## RIGI (Antiviral innate immune response receptor RIG-I), Homo sapiens (entries 1 to 276 of 552)

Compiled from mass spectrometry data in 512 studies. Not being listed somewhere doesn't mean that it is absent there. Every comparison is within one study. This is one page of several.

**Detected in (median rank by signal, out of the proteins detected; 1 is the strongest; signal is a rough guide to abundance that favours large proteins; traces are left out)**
• OCI-Ly1 cells | no. 210 of 7900 (1 study)
• MCF7-TR cells | no. 240 of 3100 (1 study)
• femoral artery | no. 260 of 3600 (1 study)
• HFF-1 cells (Homo sapiens with Human betaherpesvirus 5) | no. 330 of 5100 (1 study)
• OKF6/TERT1 cells | no. 330 of 4100 (1 study)
• pericytes | no. 420 of 6500 (1 study)
• HFFF2 cells (Homo sapiens with Human betaherpesvirus 5) | no. 490 of 6800 (1 study)
• B cells | no. 430 of 4900 (2 studies, 400 to 450)
• NB4 cells | no. 400 of 3800 (1 study)
• LM2 cells | no. 610 of 7400 (1 study)
• pericytes (Homo sapiens with Human immunodeficiency virus 1 with Severe acute respiratory syndrome coronavirus 2) | no. 590 of 6500 (1 study)
• pericytes (Homo sapiens with Severe acute respiratory syndrome coronavirus 2) | no. 590 of 6500 (1 study)
• pleura | no. 630 of 5500 (1 study)
• THP-1 cells (Homo sapiens with Mycobacterium marinum) | no. 480 of 3100 (1 study)
• renal proximal tubular epithelial cells (Homo sapiens with BK polyomavirus) | no. 770 of 7500 (1 study)
• kidney tubular epithelial cells | no. 860 of 9200 (1 study)
• renal proximal tubular epithelial cells | no. 830 of 7500 (1 study)
• SCC13 cells | no. 640 of 4400 (1 study)
• CD4+CCR6+ T cells | no. 700 of 5000 (1 study)
• MCF7 and T47D cells | no. 880 of 7400 (1 study)
• Panc 10.05 cells | no. 790 of 5500 (1 study)
• THP-1 macrophages (Homo sapiens with Vaccinia virus) | no. 1000 of 7200 (1 study)
• placenta barrier model | no. 1100 of 7000 (1 study)
• WI-38 cells | no. 660 of 2500 (1 study)
• pancreatic ductal adenocarcinoma cells | no. 510 of 1400 (1 study)
• fibroblasts (Homo sapiens with Human betaherpesvirus 5) | no. 1100 of 6900 (1 study)
• OCI-AML2 cells | no. 940 of 4400 (1 study)
• head and neck squamous cell carcinoma tumor | no. 1400 of 9200 (1 study)
• memory T cells | no. 1100 of 5500 (1 study)
• SW1990 cells | no. 1200 of 7000 (1 study)
• coronary artery smooth muscle cells | no. 940 of 4000 (1 study)
• peripheral blood mononuclear cells | no. 1200 of 6100 (4 studies, 990 to 3600)
• tumor pericytes | no. 1200 of 5600 (1 study)
• ovarian clear cell carcinoma cells | no. 1200 of 6100 (1 study)
• endothelial cells | no. 1000 of 4300 (1 study)
• breast tumor | no. 1000 of 4100 (7 studies, 320 to 3200)
• OECM-1 cells | no. 1300 of 6700 (1 study)
• MDA-MB-231-LM2 cells | no. 1200 of 5600 (1 study)
• naive T cells | no. 1200 of 5400 (1 study)
• right atrial appendage | no. 1100 of 3900 (1 study)
• BT40 cells | no. 1200 of 4600 (1 study)
• nasal mucosa | no. 1100 of 4000 (1 study)
• A549 cells (Homo sapiens with Influenza A virus) | no. 1300 of 5600 (3 studies, 860 to 1700)
• soleus muscle | no. 1300 of 5800 (1 study)
• NCI-H1568 cells | no. 1500 of 7200 (1 study)
• astrocytes (Homo sapiens with Severe acute respiratory syndrome coronavirus 2) | no. 1300 of 5600 (1 study)
• epidermis of skin equivalent | no. 1100 of 3700 (1 study)
• meibomian gland carcinoma cells | no. 1100 of 3800 (1 study)
• HUVEC | no. 1500 of 6500 (5 studies, 980 to 4000)
• pancreatic tumor | no. 1700 of 8200 (2 studies, 1200 to 2200)
• HFFF-TERT fibroblasts (Homo sapiens with Human betaherpesvirus 5) | no. 1600 of 7000 (2 studies, 1100 to 2100)
• ovarian tumor | no. 1700 of 7300 (3 studies, 1400 to 1800)
• LS1034 cells | no. 1700 of 7900 (1 study)
• valve interstitial cells | no. 1700 of 7600 (1 study)
• keratinocytes | no. 1400 of 4600 (2 studies, 720 to 2000)
• SCaBER cells | no. 1500 of 5400 (1 study)
• HPAC cells | no. 1400 of 4300 (2 studies, 1100 to 1600)
• MRC-5 cells | no. 1600 of 5900 (1 study)
• THP-1 macrophages | no. 1500 of 5200 (4 studies, 520 to 2600)
• upper respiratory tract swabs (Homo sapiens with Severe acute respiratory syndrome coronavirus 2) | no. 750 of 1200 (1 study)
• sperm | no. 1600 of 5000 (3 studies, 980 to 3000)
• pancreatic stroma | no. 1600 of 5300 (1 study)
• Hs 766T cells | no. 1200 of 2700 (1 study)
• monocyte-derived macrophages | no. 1700 of 5700 (5 studies, 1400 to 3800)
• nasal epithelium ALI culture (Homo sapiens with Severe acute respiratory syndrome coronavirus 2) | no. 1500 of 4300 (1 study)
• MRC-5 cells (Homo sapiens with Simian adenovirus Y25 with Severe acute respiratory syndrome coronavirus 2) | no. 1700 of 5900 (1 study)
• hCMEC/D3 cells | no. 1700 of 5500 (2 studies, 840 to 2600)
• thymus | no. 1300 of 3100 (1 study)
• metastatic pancreatic ductal adenocarcinoma tumor | no. 2000 of 7000 (1 study)
• cancer-associated fibroblasts | no. 1900 of 6700 (2 studies, 1000 to 2900)
• fibroblasts (Homo sapiens with human cytomegalovirus) | no. 1900 of 6600 (1 study)
• skin tumor | no. 1900 of 6500 (1 study)
• astrocytes (Homo sapiens with Human immunodeficiency virus 1 with Severe acute respiratory syndrome coronavirus 2) | no. 1800 of 5600 (1 study)
• low-grade serous ovarian cancer cells | no. 1400 of 3400 (1 study)
• prostate cancer organoids | no. 2000 of 7100 (1 study)
• dermal lymphatic endothelial cells | no. 1700 of 4600 (1 study)
• bronchoalveolar lavage fluid | no. 1700 of 4600 (1 study)
• CD3+ T cells | no. 1400 of 3100 (1 study)
• macrophages | no. 1500 of 3600 (2 studies, 820 to 2200)
• pancreatic cancer cells | no. 2000 of 6300 (1 study)
• DKFZ-BT40 cells | no. 1900 of 5600 (1 study)
• tumor | no. 2000 of 6200 (1 study)
• ovarian carcinoma | no. 1700 of 4400 (1 study)
• astrocytes | no. 1800 of 4800 (2 studies, 1100 to 2400)
• tonsil | no. 1800 of 5000 (1 study)
• THP-1 cells (Homo sapiens with Semliki Forest virus) | no. 1800 of 4900 (1 study)
• liver metastasis | no. 2200 of 7000 (1 study)
• A549 cells (Homo sapiens with Influenza B virus) | no. 1900 of 5300 (1 study)
• luminal progenitor cells | no. 2000 of 5800 (1 study)
• organotypic epidermis | no. 2200 of 6700 (1 study)
• cultured breast cell line | no. 2200 of 6900 (1 study)
• HaCaT cells (Homo sapiens with Human alphaherpesvirus 1) | no. 2000 of 5800 (1 study)
• MDA-MB-231 cells | no. 2000 of 5600 (22 studies, middle half 1400 to 2500)
• bladder cancer cell lines | no. 1900 of 4900 (1 study)
• BT12 cells | no. 1300 of 2400 (1 study)
• bone marrow plasma cells | no. 2100 of 5900 (1 study)
• high-grade glioma | no. 1900 of 4600 (1 study)
• intermediate monocytes | no. 1800 of 4100 (1 study)
• regulatory T cells | no. 1500 of 3100 (1 study)
• umbilical vein endothelial cells | no. 2100 of 5900 (3 studies, 860 to 3700)
• dermal microvascular endothelial cells | no. 2200 of 6700 (2 studies, 1800 to 2700)
• SiHa cells (Homo sapiens with Human papillomavirus type 16) | no. 1700 of 3900 (1 study)
• CD8+ T cell clones | no. 1500 of 2800 (1 study)
• PL45 cells | no. 1400 of 2500 (1 study)
• oral squamous cell carcinoma | no. 1900 of 4600 (1 study)
• HUVEC-CS cells | no. 2200 of 5900 (1 study)
• skeletal muscle fibers | no. 1600 of 3200 (1 study)
• HPNE cells | no. 2000 of 4900 (1 study)
• T24 cells | no. 2500 of 7700 (2 studies, 1200 to 3800)
• skin organoid epidermis | no. 2400 of 7100 (1 study)
• lung tumor | no. 2100 of 5700 (4 studies, 1700 to 2700)
• conventional CD4+ T cells | no. 1600 of 3000 (1 study)
• breast | no. 2300 of 6600 (2 studies, 1100 to 3500)
• BT-549 cells | no. 2200 of 5900 (4 studies, 940 to 4000)
• synovial membrane | no. 2400 of 7000 (1 study)
• lung | no. 2200 of 5800 (5 studies, 1700 to 3100)
• exocrine pancreas parenchyma | no. 2300 of 5900 (1 study)
• iPSC-derived midbrain progenitor cells | no. 2400 of 6700 (1 study)
• AML cells | no. 2300 of 6000 (3 studies, 560 to 2900)
• tear fluid | no. 1600 of 3100 (4 studies, 1200 to 2100)
• endothelial colony forming cells | no. 2700 of 8300 (1 study)
• Calu-3 cells (Homo sapiens with Severe acute respiratory syndrome coronavirus 2) | no. 2600 of 7400 (4 studies, 590 to 2900)
• NIH:OVCAR-3 cells | no. 2100 of 4900 (1 study)
• T cells | no. 2200 of 5100 (3 studies, 2100 to 2900)
• IMR-90 cells | no. 2600 of 7500 (1 study)
• mesangial cells | no. 2500 of 6800 (1 study)
• MCF7 cells | no. 2500 of 6700 (12 studies, middle half 2000 to 2800)
• N/TERT keratinocytes | no. 2100 of 4700 (1 study)
• skeletal muscle | no. 2200 of 5100 (1 study)
• Huh7 cells (Homo sapiens with Severe acute respiratory syndrome coronavirus 2) | no. 2000 of 4200 (1 study)
• MDA-MB-468 cells | no. 2500 of 6700 (3 studies, 2200 to 4800)
• NCI-H1975 cells | no. 1700 of 3000 (1 study)
• T47D cells | no. 2300 of 5600 (3 studies, 1900 to 2300)
• olfactory mucosa | no. 1800 of 3300 (1 study)
• HT-29 cells | no. 3000 of 9400 (2 studies, 2600 to 3400)
• HFFF2 cells | no. 2500 of 6700 (1 study)
• HFFF-TERT fibroblasts (Homo sapiens with human cytomegalovirus) | no. 2400 of 5800 (1 study)
• hTERT RPE-1 cells | no. 2600 of 7100 (3 studies, 1100 to 4800)
• blood neutrophils | no. 2000 of 4000 (6 studies, 1500 to 2300)
• CD4+ T cells | no. 2300 of 5300 (2 studies, 1800 to 2700)
• urothelial cells | no. 2700 of 7500 (1 study)
• urothelial tumoroids | no. 1900 of 3800 (1 study)
• skin fibroblasts | no. 2100 of 4300 (4 studies, 1100 to 3200)
• urothelial cells (Homo sapiens with BK polyomavirus) | no. 2700 of 7500 (1 study)
• KURAMOCHI cells | no. 2300 of 5100 (1 study)
• skin | no. 2000 of 4100 (6 studies, 880 to 3600)
• stratum corneum | no. 1900 of 3500 (1 study)
• brain microvascular endothelial cells | no. 2400 of 5900 (2 studies, 2200 to 2700)
• CD8+ T cells | no. 1700 of 2800 (2 studies, 1600 to 1800)
• triple-negative breast cancer cells | no. 1500 of 2300 (1 study)
• iPSC-derived macrophages | no. 2700 of 7200 (2 studies, 1100 to 4300)
• mesenchymal stem cells | no. 2600 of 6900 (2 studies, 1100 to 4100)
• trophectoderm stem cells | no. 1800 of 3000 (1 study)
• UM-UC-3 cells | no. 2300 of 5200 (1 study)
• primary hepatocytes | no. 2400 of 5400 (2 studies, 2300 to 2500)
• choroid plexus organoids | no. 2600 of 6300 (1 study)
• fibroblastic foci | no. 1700 of 2700 (1 study)
• GSC456 glioblastoma stem cells | no. 2800 of 7000 (1 study)
• anterior lens capsule | no. 2400 of 5500 (1 study)
• chronic lymphocytic leukemia cells | no. 2000 of 3800 (3 studies, 1400 to 2500)
• KGN cells | no. 2200 of 4600 (2 studies, 1900 to 2600)
• Panc-1 cells | no. 2700 of 6600 (5 studies, 1400 to 3200)
• cholangiocytes | no. 2900 of 7500 (1 study)
• skin mast cells | no. 1800 of 2900 (1 study)
• colorectal cancer organoids | no. 2600 of 6200 (1 study)
• CD34+ hematopoietic stem/progenitor cells | no. 2800 of 7000 (1 study)
• HCC1937 cells | no. 2100 of 4100 (1 study)
• SEM cells | no. 3000 of 8100 (1 study)
• OVCAR-3 cells | no. 3100 of 8700 (2 studies, 3100 to 3200)
• microglia | no. 2900 of 7200 (1 study)
• kidney tubulointerstitium | no. 2800 of 6800 (1 study)
• GAMG cells | no. 2800 of 6600 (1 study)
• blood outgrowth endothelial cells | no. 3100 of 8300 (1 study)
• skin-derived mast cells | no. 2200 of 4100 (1 study)
• adipose tissue mast cells | no. 1900 of 3000 (1 study)
• liver | no. 2500 of 5100 (11 studies, middle half 1800 to 3400)
• olfactory bulb | no. 2000 of 3300 (1 study)
• Burkitt lymphoma tumor | no. 2400 of 4900 (1 study)
• embryoid bodies | no. 3400 of 9500 (1 study)
• LM3 cells | no. 2600 of 5300 (1 study)
• Calu-3 cells | no. 3000 of 7400 (2 studies, 3000 to 3100)
• ileum | no. 2100 of 3500 (1 study)
• cancer cell lines | no. 2900 of 6900 (2 studies, 2800 to 3100)
• colon | no. 2700 of 5800 (2 studies, 1800 to 3600)
• nasal epithelium ALI culture | no. 2300 of 4300 (1 study)
• podocytes | no. 1900 of 2900 (1 study)
• PEO1 cells | no. 2800 of 6300 (1 study)
• Caco-2 cells | no. 3000 of 7100 (2 studies, 2200 to 3800)
• mammary xenograft tumor (Homo sapiens with Mus musculus) | no. 3300 of 8100 (1 study)
• neutrophils | no. 2300 of 4100 (2 studies, 2100 to 2500)
• bronchial epithelial cells | no. 2200 of 3700 (1 study)
• esophagus | no. 2800 of 5900 (2 studies, 2800 to 2900)
• MFM223 and MDA-MB-231 cells | no. 3100 of 6900 (1 study)
• patient-derived tumoroids | no. 3000 of 6600 (1 study)
• monocytes (Homo sapiens with Zika virus) | no. 2000 of 2800 (1 study)
• myocardium | no. 2900 of 6000 (1 study)
• blood | no. 2200 of 3400 (1 study)
• MIA PaCa-2 cells | no. 2900 of 5900 (2 studies, 2500 to 3300)
• mobilized peripheral blood CD34+ cells | no. 3400 of 8300 (1 study)
• OCI-AML3 cells | no. 2500 of 4300 (1 study)
• cardiac endothelial cells | no. 3400 of 8400 (1 study)
• kidney cortex | no. 2900 of 6200 (1 study)
• kidney endothelial cells | no. 3500 of 8500 (1 study)
• Hs 578T cells | no. 2800 of 5500 (1 study)
• low-grade serous ovarian carcinoma cell lines | no. 2800 of 5500 (1 study)
• induced hepatocytes | no. 2900 of 5900 (1 study)
• Ishikawa cells | no. 3100 of 6800 (1 study)
• kidney | no. 2800 of 5400 (2 studies, 2500 to 3100)
• EA.hy926 cells | no. 3400 of 7900 (2 studies, 2200 to 4500)
• lung microvascular endothelial cells | no. 2600 of 4600 (1 study)
• hepatocytes | no. 2800 of 5200 (1 study)
• SUM159PT cells | no. 2800 of 5400 (2 studies, 2100 to 3600)
• granulosa cells | no. 2900 of 5700 (1 study)
• urinary bladder | no. 2600 of 4600 (1 study)
• cervical squamous cell carcinoma cells | no. 3100 of 6300 (1 study)
• exocrine pancreas | no. 3200 of 6700 (1 study)
• lung endothelial cells | no. 3600 of 8500 (1 study)
• pancreatic tumor epithelium | no. 2200 of 3200 (1 study)
• iPSC-derived astrocytes | no. 3100 of 6100 (2 studies, 2800 to 3300)
• liver spheroids | no. 3000 of 5900 (1 study)
• pancreas | no. 3100 of 6300 (2 studies, 2800 to 3400)
• carotid atherosclerotic plaque | no. 2600 of 4400 (1 study)
• articular chondrocytes | no. 3400 of 7200 (1 study)
• fibroblasts | no. 3400 of 7300 (3 studies, 3100 to 4100)
• fibroblasts (Homo sapiens with Murine respirovirus) | no. 3500 of 7300 (1 study)
• aortic endothelial cells | no. 3200 of 6100 (2 studies, 2200 to 4200)
• MUTZ-3 cells | no. 2600 of 4200 (1 study)
• K562 cells | no. 3600 of 7600 (2 studies, 2300 to 4900)
• 2-cell embryo | no. 3200 of 6100 (1 study)
• LS180 cells | no. 4300 of 11000 (1 study)
• brain | no. 3300 of 6300 (1 study)
• OV81.2 cells | no. 3500 of 7200 (1 study)
• U937 cells | no. 3600 of 7300 (1 study)
• melanoma | no. 3600 of 7400 (2 studies, 2300 to 4800)
• liver endothelial cells | no. 3800 of 8400 (1 study)
• U2OS cells | no. 3600 of 7500 (6 studies, 2300 to 5100)
• SK-BR-3 cells | no. 3100 of 5600 (1 study)
• thoracic aorta | no. 3500 of 6800 (1 study)
• PSN1 cells | no. 4000 of 8900 (1 study)
• dermal fibroblasts | no. 3400 of 6400 (3 studies, 2700 to 3700)
• CD8+ CAR-T cells | no. 3400 of 6400 (1 study)
• trophoblast stem cells | no. 3100 of 5200 (2 studies, 2800 to 3400)
• adrenal gland | no. 3600 of 6900 (2 studies, 3400 to 3700)
• MDA-MB-415 cells | no. 2700 of 4000 (1 study)
• colorectal tumor | no. 3900 of 8000 (2 studies, 3800 to 3900)
• MOLT-4 cells | no. 3400 of 6100 (1 study)
• pancreatic islets | no. 3300 of 5800 (2 studies, 2000 to 4600)
• leukemic stem/progenitor cells | no. 3900 of 7800 (1 study)
• HAP1 cells | no. 4100 of 8600 (3 studies, 3500 to 4500)
• RPTEC/TERT1 cells | no. 2800 of 4000 (1 study)
• AsPC-1 cells | no. 3600 of 6700 (1 study)
• HT-1080 cells | no. 3600 of 6600 (2 studies, 3500 to 3600)
• Ewing sarcoma xenograft tumors (Homo sapiens with Mus musculus) | no. 3300 of 5600 (1 study)
• HEK293 cells | no. 4200 of 9000 (2 studies, 3700 to 4800)
• KBM-7 cells | no. 3900 of 7500 (1 study)
• HCT116 cells | no. 3700 of 6700 (9 studies, middle half 3300 to 4600)
• SU.86.86 cells | no. 4000 of 7900 (1 study)
• THP-1 cells | no. 3200 of 5000 (8 studies, middle half 1500 to 3600)
• Jurkat cells | no. 3700 of 6700 (8 studies, middle half 2600 to 4300)
• liver sinusoidal endothelial cells | no. 3700 of 6800 (1 study)
• Ewing sarcoma cells | no. 3900 of 7300 (1 study)
• Huh7 cells | no. 4500 of 9800 (3 studies, 3900 to 6700)
• AGS cells | no. 3300 of 5300 (3 studies, 2300 to 3300)
• TIG-3 cells | no. 3700 of 6700 (1 study)
• HL-60 cells | no. 3400 of 5600 (2 studies, 2800 to 4100)
• brain endothelial cells | no. 4200 of 8500 (1 study)
• 1BR3-hTERT cells | no. 4000 of 7400 (1 study)
• induced pluripotent stem cells | no. 4100 of 7800 (7 studies, 2200 to 5400)
• NCI-H2030 cells | no. 3300 of 5000 (1 study)
• iPSC-derived microglia | no. 3800 of 6700 (2 studies, 3400 to 4200)
• H1299 cells | no. 4000 of 7500 (2 studies, 3400 to 4700)
• ES-2 cells | no. 3200 of 4800 (1 study)
• SNU-C5 cells | no. 4200 of 8000 (1 study)
• SNU-C5 cells (Homo sapiens with Escherichia coli) | no. 4500 of 9100 (1 study)
• HaCaT cells | no. 4300 of 8400 (3 studies, 2100 to 5400)
• CaOV3 cells | no. 3300 of 5000 (1 study)